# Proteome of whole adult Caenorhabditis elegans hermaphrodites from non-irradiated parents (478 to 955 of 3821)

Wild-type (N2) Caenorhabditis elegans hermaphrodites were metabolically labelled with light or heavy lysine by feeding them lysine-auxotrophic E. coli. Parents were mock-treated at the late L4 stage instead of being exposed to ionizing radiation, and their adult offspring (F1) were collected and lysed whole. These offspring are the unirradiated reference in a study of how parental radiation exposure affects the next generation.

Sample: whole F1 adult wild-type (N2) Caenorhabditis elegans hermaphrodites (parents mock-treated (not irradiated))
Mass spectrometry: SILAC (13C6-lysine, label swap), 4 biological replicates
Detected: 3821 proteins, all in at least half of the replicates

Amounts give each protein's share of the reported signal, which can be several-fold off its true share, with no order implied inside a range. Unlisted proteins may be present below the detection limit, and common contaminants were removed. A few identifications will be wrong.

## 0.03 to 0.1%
abcf-1 (Protein ABCF-1)
acly-2 (Protein ACLY-2)
adh-5 (Alcohol dehydrogenase class-3)
ads-1 (Alkyldihydroxyacetonephosphate synthase)
alh-3 (10-formyltetrahydrofolate dehydrogenase)
alx-1 (Apoptosis-linked gene 2-interacting protein X 1)
ard-1 (Protein ARD-1, isoform a)
attf-2 (Protein ATTF-2)
B0491.5 (Protein B0491.5)
bcat-1 (Branched-chain-amino-acid aminotransferase, cytosolic)
C18B2.5 (Protein C18B2.5, isoform a)
cah-4 (Protein CAH-4, isoform b)
cco-1 (Protein CCO-1)
CELE_F45H10.3 (Protein F45H10.3)
CELE_F46H5.7 (Protein F46H5.7, isoform a)
CELE_F53F4.11 (Protein F53F4.11)
CELE_K12C11.1 (Protein K12C11.1, isoform a)
CELE_M02H5.8 (Protein M02H5.8)
CELE_T14G8.3 (Protein T14G8.3, isoform b)
CELE_W07E11.1 (Protein W07E11.1, isoform a)
CELE_Y37E3.10 (Protein Y37E3.10, isoform a)
CELE_Y39G8B.1 (Protein Y39G8B.1, isoform a)
CELE_Y43F4B.5 (Protein Y43F4B.5, isoform a)
CELE_Y54F10AM.5 (Protein Y54F10AM.5)
CELE_Y57A10A.23 (Protein Y57A10A.23)
CELE_Y62H9A.5 (Protein Y62H9A.5)
CELE_Y71H2AM.5 (Protein Y71H2AM.5)
copb-1 (Coatomer subunit beta)
cox-5A (Cytochrome c oxidase subunit 5A, mitochondrial)
cox-6A (Cytochrome c oxidase subunit 6A, mitochondrial)
cth-2 (Putative cystathionine gamma-lyase 2)
daf-22 (Non-specific lipid-transfer protein-like 2)
dbt-1 (Lipoamide acyltransferase component of branched-chain alpha-keto acid dehydrogenase complex, mitochondrial)
dhs-6 (Protein DHS-6)
eif-1.a (Protein EIF-1.A)
eif-3.H (Eukaryotic translation initiation factor 3 subunit H)
eif-3.j (Protein EIF-3.J)
erfa-1 (Eukaryotic peptide chain release factor subunit 1)
fah-1 (Fumarylacetoacetase)
fars-3 (Phenylalanine--tRNA ligase beta subunit)
fkb-5 (Peptidyl-prolyl cis-trans isomerase)
gale-1 (UDP-glucose 4-epimerase)
gfi-1 (Protein F57F4.4)
gmpr-1 (GMP reductase)
gst-7 (Probable glutathione S-transferase 7)
ifa-4 (Intermediate filament protein ifa-4)
ivd-1 (Isovaleryl-CoA dehydrogenase)
laf-1 (ATP-dependent RNA helicase laf-1)
lam-2 (Laminin-like protein lam-2)
lap-2 (Putative aminopeptidase W07G4.4)
let-716 (Protein LET-716)
mccc-2 (Probable methylcrotonoyl-CoA carboxylase beta chain, mitochondrial)
mtrr-1 (Methionine synthase reductase)
ngp-1 (Protein NGP-1, isoform a)
nog-1 (Nucleolar GTP-binding protein 1)
nst-1 (Guanine nucleotide-binding protein-like 3 homolog)
nuo-1 (Protein NUO-1)
pbs-2 (Proteasome subunit beta type)
pccb-1 (Protein PCCB-1, isoform b)
phb-1 (Mitochondrial prohibitin complex protein 1)
pqn-22 (Protein PQN-22, isoform h)
puf-12 (Pumilio domain-containing protein 12)
pyr-1 (Multifunctional protein pyr-1)
R53.4 (Putative ATP synthase subunit f, mitochondrial)
rab-1 (Protein RAB-1)
rpn-8 (Protein RPN-8)
rpt-2 (Probable 26S proteasome regulatory subunit 4)
rpt-4 (Probable 26S proteasome regulatory subunit 10B)
rpt-6 (26S proteasome regulatory subunit 8)
sdhb-1 (Succinate dehydrogenase [ubiquinone] iron-sulfur subunit, mitochondrial)
sod-2 (Superoxide dismutase [Mn] 1, mitochondrial)
ssp-9 (Sperm-specific class P protein 9/11)
sur-5 (Acetoacetyl-CoA synthetase)
tag-173 (Protein TAG-173)
tln-1 (Protein TLN-1, isoform a)
top-2 (DNA topoisomerase 2 top-2)
ttn-1 (Titin homolog)
uggt-1 (Protein UGGT-1)
ugt-62 (Protein UGT-62)
unc-116 (Kinesin heavy chain)
usp-5 (Ubiquitin carboxyl-terminal hydrolase)
ztf-4 (Protein ZTF-4)

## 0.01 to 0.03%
aagr-3 (Protein AAGR-3, isoform b)
aagr-4 (Protein AAGR-4)
abce-1 (Protein ABCE-1)
abcf-3 (Protein ABCF-3)
acdh-10 (Probable medium-chain specific acyl-CoA dehydrogenase 10, mitochondrial)
acdh-11 (Acyl-CoA dehydrogenase family member 11)
acdh-3 (Protein ACDH-3)
acdh-7 (Protein ACDH-7)
acly-1 (Probable ATP-citrate synthase)
acox-1.5 (Probable acyl-coenzyme A oxidase acox-1.5)
acs-1 (Protein ACS-1, isoform a)
acs-11 (Protein ACS-11)
acs-13 (Protein ACS-13, isoform b)
acs-14 (Protein ACS-14)
acs-5 (Protein ACS-5)
adsl-1 (Adenylosuccinate lyase)
ain-1 (Protein AIN-1)
alh-12 (Protein ALH-12, isoform b)
alh-13 (Probable delta-1-pyrroline-5-carboxylate synthase)
ampd-1 (Protein AMPD-1, isoform a)
apy-1 (Apyrase apy-1)
aqp-7 (Protein AQP-7)
arp-1 (Protein ARP-1, isoform a)
art-1 (Probable very-long-chain enoyl-CoA reductase art-1)
asg-2 (Probable ATP synthase subunit g 2, mitochondrial)
asp-13 (Protein ASP-13)
asp-2 (Protein ASP-2, isoform b)
asp-3 (Aspartic protease 3)
asp-4 (Aspartic protease 4)
asp-5 (Protein ASP-5)
atic-1 (Protein ATIC-1, isoform b)
atln-1 (Protein ATLN-1, isoform b)
B0272.3 (Probable 3-hydroxyacyl-CoA dehydrogenase B0272.3)
B0334.3 (Protein B0334.3, isoform b)
B0511.6 (Protein B0511.6)
baf-1 (Barrier-to-autointegration factor 1)
C01G10.8 (Protein C01G10.8)
C02D5.4 (Protein C02D5.4)
C05D11.1 (Uncharacterized protein C05D11.1)
C06A6.4 (Aminoacylase-1)
C06G3.5 (Protein C06G3.5, isoform b)
C14B9.2 (Probable protein disulfide-isomerase A4)
C14C10.5 (Protein C14C10.5, isoform b)
C14F11.4 (Protein C14F11.4, isoform a)
C18B2.3 (Protein C18B2.3)
C18E9.4 (Protein C18E9.4)
C30H7.2 (Protein C30H7.2, isoform a)
C31C9.2 (Protein C31C9.2)
C32D5.8 (Protein C32D5.8, isoform a)
C34B2.8 (Protein C34B2.8)
C34C12.8 (GrpE protein homolog, mitochondrial)
C36A4.4 (Probable UDP-N-acetylglucosamine pyrophosphorylase)
C37C3.2 (Eukaryotic translation initiation factor 5)
C39D10.7 (Protein C39D10.7)
C46G7.2 (Protein C46G7.2)
cas-1 (Adenylyl cyclase-associated protein)
ccg-1 (Protein CCG-1)
cdc-37 (Probable Hsp90 co-chaperone cdc37)
cdr-4 (Cadmium-inducible lysosomal protein CDR-4)
CELE_D1054.11 (Protein D1054.11)
CELE_F17A9.4 (Protein F17A9.4)
CELE_F21D5.1 (Protein F21D5.1)
CELE_F21D5.7 (Protein F21D5.7)
CELE_F25D7.4 (Protein F25D7.4)
CELE_F29C4.2 (Protein F29C4.2)
CELE_F36A2.7 (Protein F36A2.7)
CELE_F37C12.3 (Acyl carrier protein)
CELE_F40F8.5 (Protein F40F8.5, isoform b)
CELE_F42A10.5 (Protein F42A10.5)
CELE_F44E5.1 (Protein F44E5.1)
CELE_F48E8.3 (Protein F48E8.3)
CELE_F49H12.5 (Protein F49H12.5)
CELE_F53F1.2 (Protein F53F1.2)
CELE_F57B10.14 (Protein F57B10.14)
CELE_H04J21.1 (Protein H04J21.1)
CELE_H06I04.3 (Putative rRNA methyltransferase)
CELE_K03E5.2 (Protein K03E5.2, isoform a)
CELE_K04C2.2 (Protein K04C2.2)
CELE_K09E2.3 (Protein K09E2.3)
CELE_K10C2.1 (Carboxypeptidase)
CELE_K11B4.1 (Protein K11B4.1)
CELE_M153.1 (Protein M153.1)
CELE_R04F11.2 (Protein R04F11.2)
CELE_R05F9.6 (Protein R05F9.6)
CELE_R05H5.3 (Protein R05H5.3)
CELE_R07E4.3 (Protein R07E4.3)
CELE_R151.7 (Protein R151.7, isoform a)
CELE_T02H6.11 (Protein T02H6.11)
CELE_T03F1.11 (Protein T03F1.11)
CELE_T04A8.6 (Protein T04A8.6)
CELE_T04A8.7 (Protein T04A8.7, isoform a)
CELE_T04A8.8 (Protein T04A8.8)
CELE_T09B4.8 (Protein T09B4.8)
CELE_T19B10.2 (Protein T19B10.2)
CELE_T19D12.4 (Protein T19D12.4, isoform b)
CELE_T21H3.1 (Protein T21H3.1, isoform a)
CELE_T24H7.2 (Protein T24H7.2)
CELE_T25C12.3 (Protein T25C12.3)
CELE_T28D6.6 (Protein T28D6.6, isoform a)
CELE_VF13D12L.3 (Protein VF13D12L.3)
CELE_W02B12.15 (Protein W02B12.15, isoform a)
CELE_W09C5.8 (Protein W09C5.8)
CELE_Y105C5B.5 (Protein Y105C5B.5, isoform a)
CELE_Y22D7AR.7 (Protein Y22D7AR.7)
CELE_Y39B6A.1 (Protein Y39B6A.1)
CELE_Y48G10A.1 (Protein Y48G10A.1)
CELE_Y48G8AL.5 (Protein Y48G8AL.5, isoform a)
CELE_Y51H1A.3 (Protein Y51H1A.3, isoform a)
CELE_Y53G8AR.6 (Protein Y53G8AR.6)
CELE_Y55F3AM.13 (Protein Y55F3AM.13)
CELE_Y62H9A.6 (Protein Y62H9A.6)
CELE_Y63D3A.7 (Protein Y63D3A.7)
CELE_Y65B4A.6 (Protein Y65B4A.6, isoform a)
CELE_Y67D2.3 (Protein Y67D2.3)
CELE_Y67H2A.5 (Protein Y67H2A.5)
CELE_Y69A2AR.3 (Protein Y69A2AR.3)
CELE_Y71H10B.1 (Protein Y71H10B.1, isoform a)
CELE_Y71H2AM.11 (Protein Y71H2AM.11)
CELE_Y71H2AM.13 (Protein Y71H2AM.13)
CELE_ZK1055.7 (Protein ZK1055.7)
CELE_ZK1307.8 (Protein ZK1307.8)
CELE_ZK1320.9 (Protein ZK1320.9)
CELE_ZK809.3 (Protein ZK809.3)
cey-1 (Protein CEY-1)
chch-3 (MICOS complex subunit MIC19)
clec-63 (Protein CLEC-63)
cmd-1 (Calmodulin)
col-178 (Protein COL-178)
cope-1 (Coatomer subunit epsilon)
cpr-5 (Cathepsin B-like cysteine proteinase 5)
cpr-6 (Cathepsin B-like cysteine proteinase 6)
cpz-1 (Cathepsin Z-1)
cra-1 (N-terminal acetyltransferase B complex subunit NAA25 homolog)
cri-3 (Conserved regulator of innate immunity protein 3)
ctl-1 (Catalase-2)
ctl-2 (Peroxisomal catalase 1)
ctps-1 (CTP synthase)
ctsa-1.2 (Serine carboxypeptidase ctsa-1.2)
cyn-1 (Peptidyl-prolyl cis-trans isomerase 1)
cytb-5.2 (Protein CYTB-5.2)
daf-31 (N-alpha-acetyltransferase daf-31)
daf-41 (Co-chaperone protein daf-41)
dao-5 (Nucleolar protein dao-5)
deb-1 (Vinculin)
decr-1.1 (Uncharacterized oxidoreductase F53C11.3)
dhs-12 (Protein DHS-12)
dhs-3 (Protein dhs-3)
did-2 (Protein DID-2)
dig-1 (Mesocentin)
dlc-1 (Dynein light chain 1, cytoplasmic)
dlst-1 (Protein DLST-1)
dnj-11 (Protein DNJ-11)
dnj-13 (Protein DNJ-13)
dnj-19 (Protein DNJ-19)
dnj-29 (Protein DNJ-29, isoform b)
dnpp-1 (Aspartyl aminopeptidase)
dod-19 (Protein DOD-19)
dpf-5 (Protein DPF-5, isoform a)
dpy-18 (Prolyl 4-hydroxylase subunit alpha-1)
dpy-30 (Dosage compensation protein dpy-30)
dpy-4 (Protein DPY-4)
dsc-4 (Microsomal triglyceride transfer protein homolog)
dyn-1 (Dynamin)
ech-4 (Protein ECH-4)
ech-5 (Protein ECH-5)
ech-7 (Protein ECH-7)
egl-4 (cGMP-dependent protein kinase egl-4)
eif-2beta (Eukaryotic translation initiation factor 2 subunit 2)
eif-3.D (Eukaryotic translation initiation factor 3 subunit D)
eif-3.E (Eukaryotic translation initiation factor 3 subunit E)
eif-3.K (Eukaryotic translation initiation factor 3 subunit K)
eif-3.L (Eukaryotic translation initiation factor 3 subunit L)
emb-8 (NADPH--cytochrome P450 reductase)
F09B12.3 (Putative phospholipase B-like 2)
F13E6.1 (Uncharacterized protein F13E6.1)
F14E5.2 (Golgi apparatus protein 1 homolog)
F26H9.5 (Probable phosphoserine aminotransferase)
F27D4.4 (Zinc finger CCCH domain-containing protein 15 homolog)
F37H8.5 (GILT-like protein F37H8.5)
F38B2.4 (Adenylate kinase isoenzyme 1)
F40A3.3 (Phosphatidylethanolamine-binding protein homolog F40A3.3)
F49C12.11 (Translation machinery-associated protein 7 homolog)
F54D5.7 (Probable glutaryl-CoA dehydrogenase, mitochondrial)
fars-1 (Protein FARS-1, isoform b)
fat-1 (Omega-3 fatty acid desaturase fat-1)
fbxa-2 (Protein FBXA-2)
fln-2 (Protein FLN-2, isoform a)
frm-1 (Protein FRM-1, isoform a)
garr-1 (Probable H/ACA ribonucleoprotein complex subunit 1-like protein)
gas-1 (Probable NADH dehydrogenase [ubiquinone] iron-sulfur protein 2, mitochondrial)
gcy-28 (Receptor-type guanylate cyclase gcy-28)
gfat-1 (Protein GFAT-1, isoform b)
gfm-1 (Elongation factor G, mitochondrial)
glh-4 (ATP-dependent RNA helicase glh-4)
glrx-10 (Protein GLRX-10)
glrx-5 (Glutaredoxin)
goa-1 (Guanine nucleotide-binding protein G(o) subunit alpha)
gpch-1 (G patch domain-containing protein 1 homolog)
gpdh-3 (Probable glycerol-3-phosphate dehydrogenase, mitochondrial)
grd-14 (Protein GRD-14)
gspd-1 (Glucose-6-phosphate 1-dehydrogenase)
gst-10 (Glutathione S-transferase P 10)
gst-27 (Protein GST-27)
gst-36 (Probable glutathione S-transferase gst-36)
gsy-1 (Glycogen [starch] synthase)
gyf-1 (GYF domain-containing protein gyf-1)
haao-1 (3-hydroxyanthranilate 3,4-dioxygenase)
hars-1 (Histidine--tRNA ligase)
hecd-1 (E3 ubiquitin-protein ligase hecd-1)
him-4 (Protein HIM-4, isoform a)
his-24 (Histone 24)
his-3 (Histone H2A)
hmg-1.1 (High mobility group protein 1.1)
hpo-19 (NADH-cytochrome b5 reductase)
hpo-29 (Protein HPO-29)
hpo-34 (Protein HPO-34, isoform f)
hrpa-1 (Heterogeneous nuclear ribonucleoprotein A1)
hrpk-1 (Heterogeneous nuclear ribonucleoprotein K homolog)
hsp-12.2 (Heat shock protein Hsp-12.2)
hsp-17 (Protein HSP-17, isoform b)
hsp-25 (Protein HSP-25, isoform a)
htz-1 (Histone H2A.V)
idh-2 (Isocitrate dehydrogenase)
ifd-2 (Intermediate filament protein ifd-2)
ife-2 (Eukaryotic translation initiation factor 4E-2)
ife-3 (Eukaryotic translation initiation factor 4E-3)
ilys-5 (Protein ILYS-5, isoform a)
ima-2 (Importin subunit alpha-2)
ima-3 (Importin subunit alpha-3)
immt-2 (MICOS complex subunit MIC60-2)
inos-1 (Protein INOS-1)
K02F3.2 (Probable calcium-binding mitochondrial carrier K02F3.2)
K11H3.3 (Putative tricarboxylate transport protein, mitochondrial)
K12H4.7 (Putative serine protease K12H4.7)
kin-19 (Casein kinase I isoform alpha)
klc-2 (Kinesin light chain)
lap-1 (Leucine aminopeptidase 1)
larp-1 (La-related protein 1)
lbp-3 (Fatty acid-binding protein homolog 3)
lbp-5 (Fatty acid-binding protein homolog 5)
ldh-1 (L-lactate dehydrogenase)
ldp-1 (Lipid droplet localized protein)
lec-4 (Galectin)
let-721 (Electron transfer flavoprotein-ubiquinone oxidoreductase, mitochondrial)
lmp-1 (LAMP family protein lmp-1)
lonp-1 (Lon protease homolog, mitochondrial)
lpd-5 (Protein LPD-5)
lpd-7 (Pescadillo homolog)
lpd-9 (Protein LPD-9, isoform a)
maoc-1 (Protein MAOC-1)
map-2 (Methionine aminopeptidase 2)
math-33 (Ubiquitin carboxyl-terminal hydrolase 7)
mbf-1 (Protein MBF-1)
mcm-3 (DNA helicase)
mcm-5 (DNA replication licensing factor mcm-5)
men-1 (Malic enzyme)
mlc-4 (Myosin regulatory light chain)
mlp-1 (Protein MLP-1, isoform b)
mmcm-1 (Probable methylmalonyl-CoA mutase, mitochondrial)
mog-4 (Probable pre-mRNA-splicing factor ATP-dependent RNA helicase mog-4)
moma-1 (MICOS complex subunit MIC27)
mrpl-12 (Protein MRPL-12)
mrps-7 (Small ribosomal subunit protein uS7m)
msd-2 (Protein MSD-1)
mthf-1 (Probable methylenetetrahydrofolate reductase (NADPH))
mtre-1 (Uncharacterized protein mtre-1)
myo-5 (Protein MYO-5)
ncs-2 (Neuronal calcium sensor 2)
ndua-12 (Probable NADH dehydrogenase [ubiquinone] 1 alpha subcomplex subunit 12)
ndua-5 (Probable NADH dehydrogenase [ubiquinone] 1 alpha subcomplex subunit 5)
nep-17 (Protein NEP-17, isoform a)
nex-3 (Annexin)
nkb-1 (Sodium/potassium-transporting ATPase subunit beta-1)
nlt-1 (Non-specific lipid-transfer protein-like 1)
nmt-1 (Probable glycylpeptide N-tetradecanoyltransferase)
nola-3 (Putative H/ACA ribonucleoprotein complex subunit 3)
npp-21 (Protein NPP-21, isoform a)
nrfl-1 (Na(+)/H(+) exchange regulatory cofactor-like protein nrfl-1)
nsf-1 (Vesicle-fusing ATPase)
nsun-1 (26S rRNA (cytosine-C(5))-methyltransferase nsun-1)
nud-1 (Nuclear migration protein nudC)
nuo-2 (Protein NUO-2, isoform b)
nuo-6 (Protein NUO-6)
ogdh-2 (Probable 2-oxoadipate dehydrogenase complex component E1 homolog)
ostb-1 (Dolichyl-diphosphooligosaccharide--protein glycosyltransferase 48 kDa subunit)
ostd-1 (Dolichyl-diphosphooligosaccharide--protein glycosyltransferase subunit 2)
oxy-5 (Protein OXY-5)
pah-1 (Phenylalanine-4-hydroxylase)
paic-1 (Probable multifunctional protein ADE2)
pas-2 (Proteasome subunit alpha type-2)
pas-6 (Proteasome subunit alpha type-1)
pas-7 (Proteasome subunit alpha type-3)
pat-12 (Protein pat-12)
pat-2 (Integrin alpha pat-2)
pbs-5 (Proteasome subunit pbs-5)
pbs-6 (Proteasome subunit beta type-1)
pcbd-1 (Putative pterin-4-alpha-carbinolamine dehydratase)
pcn-1 (Proliferating cell nuclear antigen)
pdhb-1 (Pyruvate dehydrogenase E1 component subunit beta, mitochondrial)
pfd-3 (Probable prefoldin subunit 3)
pfd-6 (Probable prefoldin subunit 6)
pfk-1.1 (ATP-dependent 6-phosphofructokinase 1)
pfkb-1.1 (Protein PFKB-1.1, isoform a)
pfn-2 (Profilin-2)
pfn-3 (Profilin-3)
pgam-5 (Serine/threonine-protein phosphatase Pgam5, mitochondrial)
pgl-3 (Guanyl-specific ribonuclease pgl-3)
pmp-5 (Protein PMP-5, isoform a)
pod-1 (Coronin-7)
ppw-1 (Piwi-like protein)
pqn-59 (Prion-like (glutamine/asparagine-rich) domain bearing protein pqn-59)
prp-19 (Pre-mRNA-processing factor 19)
prp-8 (Pre-mRNA-splicing factor 8 homolog)
pyk-2 (Pyruvate kinase)
qdpr-1 (Protein QDPR-1)
rab-11.1 (Ras-related protein rab-11.1)
rad-23 (Protein RAD-23)
ran-3 (Regulator of chromosome condensation)
ran-4 (Probable nuclear transport factor 2)
rho-1 (Ras-like GTP-binding protein rhoA)
rnr-1 (Ribonucleoside-diphosphate reductase large subunit)
rop-1 (RNA-binding protein RO60)
rpl-38 (Large ribosomal subunit protein eL38)
rpn-1 (Protein RPN-1)
rpn-13 (Proteasomal ubiquitin receptor ADRM1 homolog)
rpn-6.1 (Probable 26S proteasome regulatory subunit rpn-6.1)
rpn-9 (Protein RPN-9)
rrsr-1 (Ribosome biogenesis regulatory protein homolog)
rsp-1 (Probable splicing factor, arginine/serine-rich 1)
rsp-3 (Probable splicing factor, arginine/serine-rich 3)
ruvb-2 (RuvB-like 2)
sdha-2 (Protein SDHA-2)
sec-61 (Protein SEC-61, isoform a)
sgt-1 (Protein SGT-1)
skr-1 (Skp1-related protein)
sma-1 (Protein SMA-1, isoform d)
smo-1 (Small ubiquitin-related modifier)
snr-2 (Probable small nuclear ribonucleoprotein-associated protein B)
snr-4 (Probable small nuclear ribonucleoprotein Sm D2)
snrp-200 (U5 small nuclear ribonucleoprotein 200 kDa helicase)
sod-1 (Superoxide dismutase [Cu-Zn])
spg-7 (AFG3-like protein spg-7)
spt-16 (FACT complex subunit spt-16)
sptl-1 (Serine palmitoyltransferase 1)
srp-7 (Protein SRP-7, isoform a)
srpa-68 (Signal recognition particle subunit SRP68)
srpa-72 (Signal recognition particle subunit SRP72)
stt-3 (Dolichyl-diphosphooligosaccharide--protein glycosyltransferase subunit stt-3)
sucl-2 (Protein SUCL-2)
T19H12.2 (Acidic leucine-rich nuclear phosphoprotein 32-related protein 2)
T22D1.3 (Inosine-5'-monophosphate dehydrogenase)
T26C12.1 (2-hydroxyacyl-CoA lyase 2)
tba-7 (Protein TBA-7)
tbb-1 (Protein TBB-1)
tbca-1 (Protein TBCA-1)
tdo-2 (Tryptophan 2,3-dioxygenase)
tiar-1 (Cytotoxic granule-associated RNA binding protein tiar-1)
tin-13 (Mitochondrial import inner membrane translocase subunit tim-13)
tin-44 (Probable mitochondrial import inner membrane translocase subunit tin-44)
tnt-4 (Protein TNT-4, isoform a)
tomm-40 (Mitochondrial import receptor subunit TOM40 homolog)
tomm-70 (Mitochondrial import receptor subunit tomm-70)
tppp-1 (Tubulin polymerization-promoting protein homolog)
trap-2 (Translocon-associated protein subunit beta)
trap-3 (Protein TRAP-3)
trap-4 (Protein TRAP-4)
ttr-15 (Transthyretin-like protein 15)
ttr-16 (Transthyretin-like protein 16)
ttr-18 (Protein TTR-18)
ttr-2 (Transthyretin-like protein 2)
ttx-7 (Inositol monophosphatase ttx-7)
txl-1 (Protein TXL-1)
ubc-18 (Ubiquitin-conjugating enzyme E2 ubc-18)
ubc-20 (Protein UBC-20)
ubc-9 (SUMO-conjugating enzyme UBC9)
ucr-2.1 (Protein UCR-2.1, isoform a)
ucr-2.2 (Protein UCR-2.2)
ucr-2.3 (Protein UCR-2.3)
uev-1 (Ubiquitin-conjugating enzyme E2 variant 1)
unc-108 (Protein UNC-108)
unc-44 (Protein UNC-44, isoform a)
unc-78 (Actin-interacting protein 1)
upb-1 (Protein UPB-1)
usp-14 (Ubiquitin carboxyl-terminal hydrolase 14)
vha-2 (V-type proton ATPase 16 kDa proteolipid subunit 2/3)
vha-5 (V-type proton ATPase 116 kDa subunit a 2)
vha-9 (Probable V-type proton ATPase subunit F)
vpr-1 (Major sperm protein)
wars-1 (Protein WARS-1)
xpo-1 (Protein XPO-1, isoform a)
Y37D8A.2 (Putative phospholipase B-like 1)
Y43F8C.13 (Nucleoside hydrolase)
Y54F10AM.8 (Putative phospholipase B-like 3)
yop-1 (Receptor expression-enhancing protein)
yrs-2 (Tyrosine--tRNA ligase)
ZK1307.1 (Uncharacterized protein ZK1307.1)